== Streptomyces albus Branched-chain amino acid ABC transporter ATP-binding protein (SSHG_01071) ==

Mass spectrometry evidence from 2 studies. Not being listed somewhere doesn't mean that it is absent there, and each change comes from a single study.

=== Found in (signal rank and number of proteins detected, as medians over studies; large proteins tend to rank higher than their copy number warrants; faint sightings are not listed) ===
• cultured cells; rank 330 of 2200 (1 study)

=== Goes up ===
• 1 copy of CYP119 vs control strain without CYP119 — Streptomyces albus cultures grown in test tubes for 1 day — 3.8× (n=6)
• 3 copies of CYP119 vs control strain without CYP119 — Streptomyces albus cultures grown in test tubes for 1 day — 6× (n=6)